IGFBP6 (Insulin-like growth factor-binding protein 6) in Macaca mulatta

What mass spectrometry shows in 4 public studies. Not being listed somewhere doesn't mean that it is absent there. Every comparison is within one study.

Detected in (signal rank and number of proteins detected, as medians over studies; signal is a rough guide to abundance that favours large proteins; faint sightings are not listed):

* aqueous humor — rank 60 of 170 (1 study)
* seminal plasma — rank 530 of 1600 (1 study)
* aortic arch — rank 1300 of 4800 (1 study)
* carotid artery — rank 1700 of 4500 (1 study)
* femoral artery — rank 1500 of 3500 (1 study)
* uterus — rank 2000 of 4800 (1 study)
* femoral vein — rank 1700 of 3300 (1 study)
* skin of back — rank 2600 of 5300 (1 study)
* ovary — rank 2600 of 4400 (1 study)
* facial skin — rank 2300 of 3400 (1 study)
* fallopian tube — rank 3600 of 6400 (1 study)
* cecum — rank 3700 of 6500 (1 study)
* pituitary gland — rank 4600 of 7200 (1 study)
* stomach — rank 4600 of 6600 (1 study)
* adrenal gland — rank 4800 of 7100 (1 study)

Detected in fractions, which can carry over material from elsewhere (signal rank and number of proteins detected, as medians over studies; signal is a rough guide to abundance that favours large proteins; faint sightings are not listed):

* amniotic fluid, depleted of abundant proteins — rank 65 of 1300 (1 study)

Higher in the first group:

* gestation day 110 vs day 85 [albumin-depleted amniotic fluid from pregnant rhesus macaques]: 1.9× (n=7)
* gestation day 135 vs day 85 [albumin-depleted amniotic fluid from pregnant rhesus macaques]: 1.5× (n=7)

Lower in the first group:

* rejection ongoing vs surviving non-rejected graft [aqueous humor of rhesus macaques with porcine corneal xenografts]: 3.6× (n=5)
* graft rejection vs surviving non-rejected graft [aqueous humor of rhesus macaques with porcine corneal xenografts]: 5.5× (n=5)